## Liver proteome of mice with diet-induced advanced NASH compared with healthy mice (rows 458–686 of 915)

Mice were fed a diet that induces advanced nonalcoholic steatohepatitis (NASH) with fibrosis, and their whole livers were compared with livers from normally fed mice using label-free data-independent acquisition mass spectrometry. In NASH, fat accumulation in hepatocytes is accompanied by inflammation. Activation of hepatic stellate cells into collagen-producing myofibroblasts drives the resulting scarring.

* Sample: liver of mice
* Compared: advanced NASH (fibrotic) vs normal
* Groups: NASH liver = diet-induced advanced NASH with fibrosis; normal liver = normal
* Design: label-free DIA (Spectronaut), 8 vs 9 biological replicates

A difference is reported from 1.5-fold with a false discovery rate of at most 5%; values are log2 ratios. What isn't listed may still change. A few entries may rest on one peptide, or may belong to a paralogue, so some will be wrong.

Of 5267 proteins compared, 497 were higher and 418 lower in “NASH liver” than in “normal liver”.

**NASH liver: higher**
* Pawr PRKC apoptosis WT1 regulator protein	+1.0, 8/8 agree, q=4e-07
* Plin3 Perilipin-3	+1.0, 8/8 agree, q=6e-08
* Mfge8 Lactadherin	+1.0, 8/8 agree, q=0.02
* Orm1 Alpha-1-acid glycoprotein 1	+1.0, 8/8 agree, q=0.002
* Rac2 Ras-related C3 botulinum toxin substrate 2	+1.0, 8/8 agree, q=4e-05
* Cpn2 Carboxypeptidase N subunit 2	+1.0, 8/8 agree, q=1e-05
* Spats2 Spermatogenesis-associated serine-rich protein 2	+1.0, 6/6 agree, q=0.004
* Igkc Immunoglobulin kappa constant	+1.0, 8/8 agree, q=0.002
* Itih3 Inter-alpha-trypsin inhibitor heavy chain H3	+0.9, 7/8 agree, q=0.005
* Fcer1g High affinity immunoglobulin epsilon receptor subunit gamma	+0.9, 7/7 agree, q=0.0001
* Serpind1 Heparin cofactor 2	+0.9, 8/8 agree, q=4e-06
* Gucy1b1 Guanylate cyclase soluble subunit beta-1	+0.9, 8/8 agree, q=0.0002
* Septin11 Septin-11	+0.9, 8/8 agree, q=3e-08
* Synpo Synaptopodin	+0.9, 8/8 agree, q=0.0008
* Ifi204 Interferon-activable protein 204	+0.9, 8/8 agree, q=4e-05
* Tax1bp3 Tax1-binding protein 3	+0.9, 8/8 agree, q=2e-06
* Col6a2 Collagen alpha-2(VI) chain	+0.9, 8/8 agree, q=0.007
* Col6a1 Collagen alpha-1(VI) chain	+0.9, 8/8 agree, q=0.005
* Tacc2 Transforming acidic coiled-coil-containing protein 2	+0.9, 8/8 agree, q=0.01
* Grwd1 Glutamate-rich WD repeat-containing protein 1	+0.9, 8/8 agree, q=0.02
* Abcg5 ATP-binding cassette sub-family G member 5	+0.9, 8/8 agree, q=2e-05
* Ptrhd1 Putative peptidyl-tRNA hydrolase PTRHD1	+0.9, 8/8 agree, q=0.04
* Pzp Pregnancy zone protein	+0.9, 8/8 agree, q=2e-05
* Isg15 Ubiquitin-like protein ISG15	+0.9, 8/8 agree, q=0.004
* Znf22 Zinc finger protein 22	+0.9, 7/8 agree, q=0.005
* Vrk2 Serine/threonine-protein kinase VRK2	+0.9, 8/8 agree, q=0.03
* Cfh Complement factor H	+0.9, 8/8 agree, q=0.001
* Samhd1 Deoxynucleoside triphosphate triphosphohydrolase SAMHD1	+0.9, 8/8 agree, q=2e-07
* F10 Coagulation factor X	+0.9, 8/8 agree, q=1e-06
* Dnajc8 DnaJ homolog subfamily C member 8	+0.9, 8/8 agree, q=0.0005
* Lad1 Ladinin-1	+0.9, 8/8 agree, q=0.002
* Map1s Microtubule-associated protein 1S	+0.9, 7/8 agree, q=0.006
* H1-2 Histone H1.2	+0.9, 8/8 agree, q=2e-06
* Acsl3 Fatty acid CoA ligase Acsl3	+0.9, 7/8 agree, q=0.001
* Prg2 Bone marrow proteoglycan	+0.9, 7/8 agree, q=0.03
* Apoh Beta-2-glycoprotein 1	+0.9, 8/8 agree, q=6e-08
* Vipas39 Spermatogenesis-defective protein 39 homolog	+0.9, 8/8 agree, q=3e-05
* Tubb2a Tubulin beta-2A chain	+0.9, 8/8 agree, q=2e-06
* Cyba Cytochrome b-245 light chain	+0.9, 8/8 agree, q=0.0004
* F2 Prothrombin	+0.9, 8/8 agree, q=5e-08
* Septin5 Septin-5	+0.9, 8/8 agree, q=3e-07
* Rnase4 Ribonuclease 4	+0.9, 8/8 agree, q=0.0005
* Impa2 Inositol monophosphatase 2	+0.9, 8/8 agree, q=0.004
* Entpd1 Ectonucleoside triphosphate diphosphohydrolase 1	+0.9, 8/8 agree, q=0.02
* Rhog Rho-related GTP-binding protein RhoG	+0.9, 8/8 agree, q=2e-07
* Aprt Adenine phosphoribosyltransferase	+0.9, 8/8 agree, q=3e-06
* Apod Apolipoprotein D	+0.9, 8/8 agree, q=0.01
* Kank2 KN motif and ankyrin repeat domain-containing protein 2	+0.9, 8/8 agree, q=2e-05
* Rbp1 Retinol-binding protein 1	+0.9, 8/8 agree, q=0.0003
* Cd36 Platelet glycoprotein 4	+0.9, 8/8 agree, q=1e-06
* Rap2b Ras-related protein Rap-2b	+0.9, 8/8 agree, q=0.0001
* Shc1 SHC-transforming protein 1	+0.9, 6/8 agree, q=0.04
* Cib1 Calcium and integrin-binding protein 1	+0.9, 6/6 agree, q=0.01
* Tfrc Transferrin receptor protein 1	+0.9, 8/8 agree, q=0.05
* Robo1 Roundabout homolog 1	+0.9, 8/8 agree, q=0.003
* Wfs1 Wolframin	+0.9, 8/8 agree, q=0.002
* Eif4ebp1 Eukaryotic translation initiation factor 4E-binding protein 1	+0.9, 8/8 agree, q=0.004
* Tnc Tenascin	+0.9, 8/8 agree, q=0.01
* Tmsb10 Thymosin beta-10	+0.9, 8/8 agree, q=0.0001
* Nisch Nischarin	+0.9, 8/8 agree, q=4e-06
* Ehd4 EH domain-containing protein 4	+0.9, 8/8 agree, q=4e-06
* Itih1 Inter-alpha-trypsin inhibitor heavy chain H1	+0.9, 8/8 agree, q=8e-06
* Rcn1 Reticulocalbin-1	+0.9, 8/8 agree, q=2e-05
* Serpina6 Corticosteroid-binding globulin	+0.9, 8/8 agree, q=0.003
* Lztfl1 Leucine zipper transcription factor-like protein 1	+0.9, 7/7 agree, q=0.0003
* Hrg Histidine-rich glycoprotein	+0.9, 8/8 agree, q=0.0005
* Esyt1 Extended synaptotagmin-1	+0.9, 8/8 agree, q=1e-07
* Lrch3 DISP complex protein LRCH3	+0.9, 6/6 agree, q=0.03
* Grn Progranulin	+0.9, 8/8 agree, q=5e-06
* Sod3 Extracellular superoxide dismutase [Cu-Zn]	+0.9, 8/8 agree, q=3e-06
* Ptprj Receptor-type tyrosine-protein phosphatase eta	+0.9, 8/8 agree, q=0.0003
* Saraf Store-operated calcium entry-associated regulatory factor	+0.9, 8/8 agree, q=0.001
* Akr1b1 Aldo-keto reductase family 1 member B1	+0.9, 8/8 agree, q=5e-08
* F12 Coagulation factor XII	+0.9, 8/8 agree, q=1e-06
* Gbp2 Guanylate-binding protein 2	+0.9, 8/8 agree, q=0.003
* Cyria CYFIP-related Rac1 interactor A	+0.8, 8/8 agree, q=0.03
* Crip2 Cysteine-rich protein 2	+0.8, 8/8 agree, q=7e-09
* Cstb Cystatin-B	+0.8, 8/8 agree, q=8e-08
* Arvcf Splicing regulator ARVCF	+0.8, 8/8 agree, q=0.0004
* Acsl4 Long-chain-fatty-acid--CoA ligase 4	+0.8, 8/8 agree, q=2e-05
* Gca Grancalcin	+0.8, 8/8 agree, q=0.0001
* Mthfd1l Monofunctional C1-tetrahydrofolate synthase, mitochondrial	+0.8, 8/8 agree, q=0.006
* Nrbp1 Nuclear receptor-binding protein	+0.8, 8/8 agree, q=0.02
* Vasp Vasodilator-stimulated phosphoprotein	+0.8, 8/8 agree, q=0.002
* Eng Endoglin	+0.8, 8/8 agree, q=0.01
* Clic6/Clic5 Chloride intracellular channel protein 6	+0.8, 8/8 agree, q=0.0008
* Atg4a Cysteine protease ATG4A	+0.8, 7/8 agree, q=0.03
* Dnajc10 DnaJ homolog subfamily C member 10	+0.8, 8/8 agree, q=0.0002
* Myl6 Myosin light polypeptide 6	+0.8, 8/8 agree, q=1e-08
* Prkce/Prkch Protein kinase C epsilon type	+0.8, 8/8 agree, q=2e-06
* Ric8a Chaperone Ric-8A	+0.8, 8/8 agree, q=0.0004
* Col18a1 Collagen alpha-1(XVIII) chain	+0.8, 8/8 agree, q=6e-07
* Limd1 LIM domain-containing protein 1	+0.8, 8/8 agree, q=0.0001
* Ambp Protein AMBP	+0.8, 8/8 agree, q=0.0001
* Golt1b Vesicle transport protein GOT1B	+0.8, 8/8 agree, q=0.0009
* Cpb2 Carboxypeptidase B2	+0.8, 8/8 agree, q=0.0004
* Fam114a1 Protein Noxp20	+0.8, 8/8 agree, q=2e-05
* Niban2 Protein Niban 2	+0.8, 8/8 agree, q=0.0002
* Tmem165 Putative divalent cation/proton antiporter TMEM165	+0.8, 7/7 agree, q=0.004
* Serpinf2 Alpha-2-antiplasmin	+0.8, 8/8 agree, q=4e-05
* Cd68 Macrosialin	+0.8, 8/8 agree, q=0.0003
* Msr1 Macrophage scavenger receptor types I and II	+0.8, 8/8 agree, q=0.0002
* Dapk2 Death-associated protein kinase 2	+0.8, 6/8 agree, q=0.05
* Fbln1 Fibulin-1	+0.8, 8/8 agree, q=2e-05
* Minpp1 Multiple inositol polyphosphate phosphatase 1	+0.8, 8/8 agree, q=0.003
* Clic1 Chloride intracellular channel protein 1	+0.8, 8/8 agree, q=8e-09
* Cfi Complement factor I	+0.8, 8/8 agree, q=4e-05
* Mvp Major vault protein	+0.8, 8/8 agree, q=5e-06
* Apoa2 Apolipoprotein A-II	+0.8, 8/8 agree, q=0.02
* Gpc4 Glypican-4	+0.8, 7/8 agree, q=0.04
* Lyar Cell growth-regulating nucleolar protein	+0.8, 7/8 agree, q=0.0009
* Tbc1d5 TBC1 domain family member 5	+0.8, 8/8 agree, q=9e-06
* Cops7b COP9 signalosome complex subunit 7b	+0.8, 8/8 agree, q=0.0004
* Abhd5 1-acylglycerol-3-phosphate O-acyltransferase ABHD5	+0.8, 7/8 agree, q=0.004
* G6pdx Glucose-6-phosphate 1-dehydrogenase X	+0.8, 8/8 agree, q=0.0002

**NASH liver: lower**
* Dcxr L-xylulose reductase	-0.8, 8/8 agree, q=9e-07
* Cyp4f14 Leukotriene-B4 omega-hydroxylase 3	-0.8, 8/8 agree, q=3e-06
* Sdsl Serine dehydratase-like	-0.8, 7/8 agree, q=0.002
* Sfxn1 Sideroflexin-1	-0.8, 8/8 agree, q=1e-08
* Ninj1 Ninjurin-1	-0.8, 7/7 agree, q=0.02
* Mvd Diphosphomevalonate decarboxylase	-0.8, 8/8 agree, q=5e-06
* Kcnrg Potassium channel regulatory protein	-0.8, 8/8 agree, q=2e-07
* Nadk2 NAD kinase 2, mitochondrial	-0.8, 8/8 agree, q=6e-10
* Atp5me ATP synthase F(0) complex subunit e, mitochondrial	-0.8, 8/8 agree, q=5e-05
* Scrn2 Secernin-2	-0.8, 8/8 agree, q=8e-07
* Aspdh Aspartate dehydrogenase domain-containing protein	-0.8, 8/8 agree, q=1e-07
* Mtch2 Mitochondrial carrier homolog 2	-0.8, 8/8 agree, q=9e-10
* Slc2a2 Solute carrier family 2, facilitated glucose transporter member 2	-0.8, 8/8 agree, q=6e-06
* Abat 4-aminobutyrate aminotransferase, mitochondrial	-0.8, 8/8 agree, q=6e-07
* Cox5a Cytochrome c oxidase subunit 5A, mitochondrial	-0.8, 8/8 agree, q=2e-06
* Slc26a1 Sulfate anion transporter 1	-0.8, 8/8 agree, q=8e-05
* Abcb11 Bile salt export pump	-0.8, 8/8 agree, q=7e-05
* Mup3 Major urinary protein 3	-0.8, 8/8 agree, q=0.002
* Rtp3 Receptor-transporting protein 3	-0.8, 4/4 agree, q=0.01
* Aqp9 Aquaporin-9	-0.8, 8/8 agree, q=2e-06
* Fn3k Fructosamine-3-kinase	-0.8, 8/8 agree, q=0.003
* Adh4 All-trans-retinol dehydrogenase [NAD(+)] ADH4	-0.8, 8/8 agree, q=0.002
* Selenbp2 Selenium-binding protein 2	-0.8, 8/8 agree, q=2e-05
* Amdhd1 Probable imidazolonepropionase	-0.8, 8/8 agree, q=1e-05
* Sds L-serine dehydratase/L-threonine deaminase	-0.8, 7/8 agree, q=0.01
* Pnp Purine nucleoside phosphorylase	-0.8, 8/8 agree, q=3e-05
* Mocs1 Molybdenum cofactor biosynthesis protein 1	-0.8, 8/8 agree, q=8e-07
* Als2 Alsin	-0.8, 8/8 agree, q=0.002
* Cpq Carboxypeptidase Q	-0.8, 8/8 agree, q=1e-07
* Cnih4 Protein cornichon homolog 4	-0.8, 5/7 agree, q=0.05
* Ces1e Carboxylesterase 1E	-0.8, 8/8 agree, q=2e-05
* Sdhc Succinate dehydrogenase cytochrome b560 subunit, mitochondrial	-0.8, 8/8 agree, q=1e-05
* Hsd3b5 NADPH-dependent 3-keto-steroid reductase Hsd3b5	-0.8, 7/8 agree, q=0.02
* Lipt1 Lipoyl amidotransferase LIPT1, mitochondrial	-0.8, 8/8 agree, q=0.0001
* Slc25a13 Electrogenic aspartate/glutamate antiporter SLC25A13, mitochondrial	-0.8, 8/8 agree, q=2e-07
* Mpc2 Mitochondrial pyruvate carrier 2	-0.8, 8/8 agree, q=2e-06
* Rcc1l RCC1-like G exchanging factor-like protein	-0.8, 8/8 agree, q=0.02
* Gm4952 Glycine N-acyltransferase-like protein	-0.8, 8/8 agree, q=7e-05
* Sult1b1 Sulfotransferase 1B1	-0.8, 8/8 agree, q=0.003
* Nars2 Asparaginyl-tRNA synthetase	-0.8, 8/8 agree, q=0.005
* Plbd1 Phospholipase B-like 1	-0.8, 8/8 agree, q=7e-05
* Cox6c Cytochrome c oxidase subunit 6C	-0.8, 8/8 agree, q=3e-07
* Wdr89 WD repeat-containing protein 89	-0.8, 8/8 agree, q=0.01
* Akr1b8 Aldose reductase-related protein 2	-0.8, 8/8 agree, q=4e-07
* Eif5b Eukaryotic translation initiation factor 5B	-0.8, 7/8 agree, q=0.006
* Cyp4a12a Cytochrome P450 4A12A	-0.8, 8/8 agree, q=0.02
* Lactb Serine beta-lactamase-like protein LACTB, mitochondrial	-0.7, 8/8 agree, q=9e-09
* Smarcd2 SWI/SNF-related matrix-associated actin-dependent regulator of chromatin subfamily D member 2	-0.7, 8/8 agree, q=0.007
* Acsl1 Long-chain-fatty-acid--CoA ligase 1	-0.7, 8/8 agree, q=3e-06
* Ndufb6 NADH dehydrogenase [ubiquinone] 1 beta subcomplex subunit 6	-0.7, 8/8 agree, q=6e-06
* Atp5mj ATP synthase F(0) complex subunit j, mitochondrial	-0.7, 8/8 agree, q=0.0003
* Qdpr Dihydropteridine reductase	-0.7, 8/8 agree, q=2e-06
* Suox Sulfite oxidase, mitochondrial	-0.7, 8/8 agree, q=3e-06
* FRRS1 Ferric-chelate reductase 1	-0.7, 4/4 agree, q=0.0007
* Slc35d1 Nucleotide sugar transporter SLC35D1	-0.7, 7/8 agree, q=0.002
* Sec14l4 SEC14-like protein 4	-0.7, 8/8 agree, q=4e-06
* Uqcrfs1 Cytochrome b-c1 complex subunit Rieske, mitochondrial	-0.7, 8/8 agree, q=6e-08
* Slc4a4 Electrogenic sodium bicarbonate cotransporter 1	-0.7, 8/8 agree, q=2e-06
* Serinc1 Serine incorporator 1	-0.7, 6/6 agree, q=0.02
* Xpnpep3 Xaa-Pro aminopeptidase 3	-0.7, 8/8 agree, q=0.0007
* Tomm40 Mitochondrial import receptor subunit TOM40 homolog	-0.7, 8/8 agree, q=2e-05
* Ak3 GTP:AMP phosphotransferase AK3, mitochondrial	-0.7, 8/8 agree, q=6e-10
* Pecr Peroxisomal trans-2-enoyl-CoA reductase	-0.7, 8/8 agree, q=3e-07
* Psmd12 26S proteasome non-ATPase regulatory subunit 12	-0.7, 8/8 agree, q=7e-06
* Nudt7 Peroxisomal coenzyme A diphosphatase NUDT7	-0.7, 8/8 agree, q=0.0001
* Napsa Napsin-A	-0.7, 5/7 agree, q=0.02
* Ahcy Adenosylhomocysteinase	-0.7, 8/8 agree, q=2e-06
* Got1 Aspartate aminotransferase, cytoplasmic	-0.7, 7/8 agree, q=0.02
* Gas2 Growth arrest-specific protein 2	-0.7, 7/8 agree, q=0.001
* Angel2 Protein angel homolog 2	-0.7, 7/8 agree, q=0.02
* Fxyd1 Phospholemman	-0.7, 8/8 agree, q=0.03
* Egfr Epidermal growth factor receptor	-0.7, 7/8 agree, q=0.02
* Dpp4 Dipeptidyl peptidase 4	-0.7, 8/8 agree, q=9e-08
* Sh3pxd2a SH3 and PX domain-containing protein 2A	-0.7, 8/8 agree, q=0.002
* Rnaset2a/Rnaset2b Ribonuclease T2-A	-0.7, 8/8 agree, q=7e-07
* Nudt8 Mitochondrial coenzyme A diphosphatase NUDT8	-0.7, 8/8 agree, q=7e-08
* Acp5 Tartrate-resistant acid phosphatase type 5	-0.7, 8/8 agree, q=0.0005
* Gys2 Glycogen [starch] synthase, liver	-0.7, 7/8 agree, q=0.0008
* Tst Thiosulfate sulfurtransferase	-0.7, 8/8 agree, q=3e-09
* Ada Adenosine deaminase	-0.7, 8/8 agree, q=0.0005
* Slc1a2 Excitatory amino acid transporter 2	-0.7, 8/8 agree, q=0.0001
* Slc10a1 Hepatic sodium/bile acid cotransporter	-0.7, 7/8 agree, q=0.006
* Abhd11 sn-1-specific diacylglycerol lipase ABHD11	-0.7, 8/8 agree, q=4e-05
* Slc25a1 Tricarboxylate transport protein, mitochondrial	-0.7, 8/8 agree, q=6e-08
* Coq9 Ubiquinone biosynthesis protein COQ9, mitochondrial	-0.7, 8/8 agree, q=2e-07
* Xxylt1 Xyloside xylosyltransferase 1	-0.7, 8/8 agree, q=0.0001
* Fgfr1op2 FGFR1 oncogene partner 2 homolog	-0.7, 8/8 agree, q=0.03
* Afmid Kynurenine formamidase	-0.7, 8/8 agree, q=0.006
* Kiaa2013 Uncharacterized protein KIAA2013	-0.7, 8/8 agree, q=0.02
* Exoc6 Exocyst complex component 6	-0.7, 7/8 agree, q=0.05
* Eif4a2 Eukaryotic initiation factor 4A-II	-0.7, 8/8 agree, q=6e-09
* Cbs Cystathionine beta-synthase	-0.7, 7/8 agree, q=0.0002
* Ndufs2 NADH dehydrogenase [ubiquinone] iron-sulfur protein 2, mitochondrial	-0.7, 8/8 agree, q=1e-06
* Ceacam1 Cell adhesion molecule CEACAM1	-0.7, 8/8 agree, q=0.002
* Sod2 Superoxide dismutase [Mn], mitochondrial	-0.7, 8/8 agree, q=2e-07
* Sgk2 Serine/threonine-protein kinase Sgk2	-0.7, 8/8 agree, q=0.001
* Plec Plectin	-0.7, 8/8 agree, q=0.0002
* Slc20a2 Sodium-dependent phosphate transporter 2	-0.7, 4/4 agree, q=0.006
* Atp11c Phospholipid-transporting ATPase 11C	-0.7, 8/8 agree, q=6e-08
* Mtco1 Cytochrome c oxidase subunit 1	-0.7, 8/8 agree, q=0.0007
* Hpgd 15-hydroxyprostaglandin dehydrogenase [NAD(+)]	-0.7, 8/8 agree, q=0.0006
* Coq7 NADPH-dependent 3-demethoxyubiquinone 3-hydroxylase, mitochondrial	-0.7, 8/8 agree, q=8e-07
* Slc25a44 Solute carrier family 25 member 44	-0.7, 8/8 agree, q=0.0002
* Ndufs8 NADH dehydrogenase [ubiquinone] iron-sulfur protein 8, mitochondrial	-0.7, 8/8 agree, q=3e-06
* Nipsnap2 Protein NipSnap homolog 2	-0.7, 7/8 agree, q=0.03
* Mcee Methylmalonyl-CoA epimerase, mitochondrial	-0.7, 8/8 agree, q=0.003
* Gsta3 Glutathione S-transferase A3	-0.7, 8/8 agree, q=8e-06
* Hagh Hydroxyacylglutathione hydrolase, mitochondrial	-0.7, 8/8 agree, q=3e-07
* Galm Galactose mutarotase	-0.7, 8/8 agree, q=3e-06
* Ppox Protoporphyrinogen oxidase	-0.7, 8/8 agree, q=3e-07
* Gcdh Glutaryl-CoA dehydrogenase, mitochondrial	-0.7, 8/8 agree, q=4e-06
* Slc6a13 Sodium- and chloride-dependent GABA transporter 2	-0.7, 8/8 agree, q=6e-06
* Cox6b1 Cytochrome c oxidase subunit 6B1	-0.6, 8/8 agree, q=0.0001
* Nfatc1 Nuclear factor of activated T-cells, cytoplasmic 1	-0.6, 6/6 agree, q=2e-05